== Akkermansia muciniphila metK, S-adenosylmethionine synthase ==

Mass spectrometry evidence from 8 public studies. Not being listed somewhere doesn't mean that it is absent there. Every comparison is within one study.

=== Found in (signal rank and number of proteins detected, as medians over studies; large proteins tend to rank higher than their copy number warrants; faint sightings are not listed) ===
• cultured cells: no. 450 of 1400 (6 studies, 250 to 710)
• feces (Mus musculus with Bacteroides caecimuris with Akkermansia muciniphila): no. 1900 of 3900 (1 study)

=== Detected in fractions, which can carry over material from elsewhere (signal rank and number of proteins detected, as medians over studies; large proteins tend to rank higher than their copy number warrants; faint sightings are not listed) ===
• cultured cells, EV-free supernatant: no. 260 of 1000 (1 study)
• cultured cells, extracellular vesicles: no. 320 of 1500 (1 study)

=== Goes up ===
• added Akkermansia muciniphila vs Bacteroides caecimuris alone, in control mice — feces of gnotobiotic mice colonized with Bacteroides caecimuris — quantified only in wild type, +Akkermansia (n=6)
• added Akkermansia muciniphila vs Bacteroides caecimuris alone, in Hsp60-deleted mice — feces of gnotobiotic mice colonized with Bacteroides caecimuris — quantified only in Hsp60 deletion, +Akkermansia (n=6)

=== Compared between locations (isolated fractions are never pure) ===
• extracellular vesicles vs EV-free supernatant — secreted fractions of Akkermansia muciniphila culture medium — 27× lower (n=3)